# Anxa8 Annexin A8, Rattus norvegicus [Q4FZU6]

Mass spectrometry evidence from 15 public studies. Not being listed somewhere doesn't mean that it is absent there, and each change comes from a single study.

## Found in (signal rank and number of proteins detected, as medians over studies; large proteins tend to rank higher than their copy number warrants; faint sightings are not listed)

bronchoalveolar lavage fluid [no. 120 of 470 (1 study)]
skin [no. 190 of 780 (1 study)]
thymus [no. 480 of 3800 (1 study)]
lung [no. 580 of 5100 (3 studies, 440 to 600)]
saliva [no. 240 of 360 (1 study)]
colon [no. 630 of 1800 (1 study)]
PC12 cells [no. 650 of 1900 (1 study)]
RCS cells [no. 960 of 3400 (1 study)]
C6 cells [no. 710 of 1300 (1 study)]
spinal cord [no. 2600 of 6000 (2 studies, 1800 to 3500)]
bone marrow mesenchymal stromal cells [no. 4100 of 7300 (1 study)]
heart primordium [no. 4900 of 7200 (1 study)]

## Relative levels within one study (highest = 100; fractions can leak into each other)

lung 100

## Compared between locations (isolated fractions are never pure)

kidney vs lung — Rattus norvegicus — quantified only in lung (n=8, technical repeats)
lung vs kidney — Rattus norvegicus — quantified only in lung (n=4)